N1,N8-Diacetylspermidine

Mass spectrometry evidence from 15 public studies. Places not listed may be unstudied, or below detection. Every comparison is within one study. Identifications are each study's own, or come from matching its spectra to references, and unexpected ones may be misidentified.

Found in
feces (Mus musculus)  2 studies
cecal contents (Mus musculus)  2 studies
cultured cells (Eggerthella lenta)  1 study
cultured cells (Fusobacterium nucleatum)  1 study
cecal contents (Mesocricetus auratus)  1 study
feces (Mus musculus with Clostridia)  1 study
feces (Mus musculus with Escherichia coli)  1 study
small intestine contents (Mus musculus)  1 study
cecum (Mus musculus)  1 study
cecum (Mus musculus with microbial community)  1 study
macrophages (Mus musculus)  1 study
brain (Mus musculus)  1 study
gut (microbial community with Mus musculus)  1 study
small intestine contents (microbial community with Mus musculus)  1 study
cecal contents (microbial community with Mus musculus)  1 study
feces (microbial community with Mus musculus)  1 study
feces (microbial community with Homo sapiens)  1 study

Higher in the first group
cecal contents of C57BL/6 mice; DSS colitis (1.5% DSS for 5 days) vs control: 4.5-fold (n=5)
cecal contents of BALB/c mice colonized with a 14-member synthetic human gut microbiota vs cecal contents of germ-free BALB/c mice; 14SM colonization vs germ-free, both on fiber-free diet: 1.6-fold (n=4)
cecal contents of BALB/c mice colonized with a 14-member synthetic human gut microbiota vs cecal contents of germ-free BALB/c mice; 14SM colonization vs germ-free, both on fiber-rich diet: 2.1-fold (n=4)
anaerobic liquid cultures of Eggerthella lenta (cells and medium); 48 h vs 6 h of growth in BHI-R medium: 2.4-fold (n=3)
anaerobic liquid cultures of Eggerthella lenta (cells and medium); 48 h vs 6 h of growth in CHG-R medium: 3.8-fold (n=3)
anaerobic liquid cultures of Eggerthella lenta (cells and medium); 48 h vs 6 h of growth in Gifu-R medium: 3.7-fold (n=3)
anaerobic liquid cultures of Eggerthella lenta (cells and medium); 48 h vs 6 h of growth in Mega-R medium: 2.5-fold (n=3)
feces of germ-free C57BL/6 mice; Clostridia consortium colonization vs germ-free: 72-fold (n=4)
feces of germ-free C57BL/6 mice; Escherichia coli colonization vs germ-free: 5.6-fold (n=3)

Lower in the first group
human feces; colorectal cancer vs healthy controls: 2.2-fold (n=30)